# SERPINF1 (Serpin family F member 1) in Sus scrofa

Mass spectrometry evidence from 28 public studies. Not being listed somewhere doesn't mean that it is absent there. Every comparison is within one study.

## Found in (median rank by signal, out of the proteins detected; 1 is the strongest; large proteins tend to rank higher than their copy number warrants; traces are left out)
blood plasma	no. 69 of 1000 (1 study)
cerebrospinal fluid	no. 59 of 740 (1 study)
pituitary gland	no. 410 of 6400 (1 study)
breast	no. 240 of 2200 (1 study)
small intestine submucosa	no. 210 of 1300 (1 study)
vocal fold	no. 240 of 1600 (1 study)
artery	no. 270 of 2100 (1 study)
longissimus dorsi muscle	no. 440 of 5100 (1 study)
blood serum	no. 120 of 320 (1 study)
fermented sausage (Sus scrofa with Lactococcus lactis)	no. 350 of 1900 (1 study)
right atrium	no. 770 of 5200 (1 study)
lung lower lobe	no. 610 of 3200 (1 study)
left atrium	no. 820 of 5200 (1 study)
lung upper lobe	no. 630 of 2900 (1 study)
lung	no. 820 of 4200 (2 studies, 620 to 1000)
left ventricle	no. 960 of 5000 (1 study)
right ventricle	no. 1000 of 5000 (1 study)
lung	no. 1100 of 4600 (1 study)
skeletal muscle	no. 1100 of 3000 (1 study)
kidney	no. 1400 of 3300 (1 study)
heart left ventricle	no. 1500 of 3500 (1 study)
pancreas	no. 2200 of 6500 (2 studies, 1600 to 2800)
distal colon	no. 1600 of 3200 (1 study)
heart	no. 1600 of 2400 (1 study)
stomach pylorus	no. 1800 of 3000 (1 study)
duodenum	no. 2000 of 3500 (1 study)
liver	no. 2600 of 5600 (1 study)
cecum	no. 2200 of 3500 (1 study)
proximal colon	no. 2300 of 3500 (1 study)
anterior pituitary cells	no. 3100 of 6400 (1 study)
endometrium	no. 3200 of 5100 (1 study)

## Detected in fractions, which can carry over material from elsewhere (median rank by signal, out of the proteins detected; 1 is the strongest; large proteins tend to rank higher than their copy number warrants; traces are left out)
blood serum, depleted of abundant proteins	no. 44 of 390 (1 study)
blood plasma, depleted of abundant proteins	no. 84 of 1100 (1 study)
milk, extracellular vesicles	no. 60 of 280 (1 study)
stomach, extracellular matrix	no. 110 of 560 (1 study)
small intestine, extracellular matrix	no. 150 of 700 (1 study)
artery, decellularized extracellular matrix	no. 340 of 2400 (1 study)
seminal plasma, extracellular vesicles	no. 260 of 1200 (1 study)

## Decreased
6 months vs 0 months old, small-body Lijiang pigs, in longissimus dorsi muscle of small-body Lijiang pigs: 3.2-fold (n=3)